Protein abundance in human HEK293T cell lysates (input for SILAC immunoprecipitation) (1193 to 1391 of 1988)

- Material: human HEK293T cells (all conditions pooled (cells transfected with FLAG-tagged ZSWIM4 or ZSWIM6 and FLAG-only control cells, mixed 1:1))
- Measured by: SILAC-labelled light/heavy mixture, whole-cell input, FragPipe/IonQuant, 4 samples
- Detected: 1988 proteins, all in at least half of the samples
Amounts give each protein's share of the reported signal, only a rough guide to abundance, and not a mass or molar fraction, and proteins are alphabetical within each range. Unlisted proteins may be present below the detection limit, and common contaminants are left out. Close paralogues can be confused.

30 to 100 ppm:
- AAK1
- ABCF2
- ACO2
- ACOT13
- ACP1
- ADISSP
- ADRM1
- ADSL
- AFG3L2
- AKR1A1
- ALDH9A1
- AMOT
- ANKRD17
- ANXA1
- ANXA4
- APEH
- APRT
- ARFGAP3
- ARFIP2
- ARMC1
- ATP5PF
- ATXN3
- BCAS2
- BLVRA
- BUB3
- C9orf78
- CCNA2
- CCNB1
- CD99L2
- CES1
- CFAP36
- CGGBP1
- CHMP1A
- CHMP4B
- CISD2
- CMC1
- CNN2
- CNPY3
- COPS7A
- COPS8
- COX19
- COX6A1
- CRABP2
- CREBBP
- CRK
- CSNK2A2
- CSTF3
- CUSTOS
- CYB5A
- CYC1
- CYRIB
- DARS1
- DDOST
- DLGAP5
- DNAJB1
- DPF2
- DSG2
- EIF3A
- ELAC2
- ENO2
- ERCC6L
- ESD
- FAM114A2
- FAM120A
- GABARAPL2
- GALK1
- GATAD2A
- GCLC
- GET3
- GGA1
- GGPS1
- GLMN
- GNAI2
- GOLGA3
- GPATCH8
- GRWD1
- GTF2B
- HADHA
- HMBS
- HOMER1
- HPCAL1
- HSDL2
- IARS1
- IDE
- IFT74
- IGF2R
- IMPDH1
- IPO7
- IRGQ
- IRS4
- LIG1
- LRRC47
- LSM8
- LTV1
- MIA2
- MICALL1
- MRFAP1
- MRPS10
- MRPS11
- MRPS18B
- MTARC1
- NAPA
- NAXE
- NDRG2
- NDUFS3
- NDUFS8
- NSRP1
- NUDCD3
- OGFOD1
- ORC2
- OSTF1
- OTUB1
- P4HA1
- PAF1
- PAK1
- PAPSS1
- PAXBP1
- PDLIM5
- PDRG1
- PHB2
- PNPT1
- POLDIP3
- POLE4
- POLR3G
- PPIE
- PPP5C
- PRKAR2A
- PRPF31
- PRRC2B
- PRXL2A
- PSMA6
- PSMB7
- PSMD13
- PSMG1
- PTGR1
- PTPN1
- PTPN11
- RAB6A
- RAB8A
- RARS1
- RBBP5
- RBM33
- RBM4
- RFC1
- RFK
- RNASEH2C
- RNASET2
- RNMT
- ROCK2
- RPP30
- RPS11
- RPS15
- RRM2
- RRS1
- RSL1D1
- SART3
- SEC13
- SEC16A
- SEPTIN8
- SETD3
- SF3B4
- SFXN1
- SIN3A
- SLC39A10
- SLC4A1AP
- SLU7
- SMC2
- SON
- STEEP1
- STRN
- STRN3
- STX8
- SUCLG2
- SUMF2
- TARDBP
- TAX1BP3
- TBL1XR1
- THYN1
- TIMM29
- TIMM44
- TIMM50
- TJP2
- TMED8
- TMX2
- TNKS1BP1
- TNRC6B
- TOR1AIP2
- TP53RK
- TPMT
- TPP2
- TRIM25
- TRMT10C
- TUBAL3
- TXNDC9
- VPS28
- WBP4
- WRNIP1
- ZNF330
- ZNF703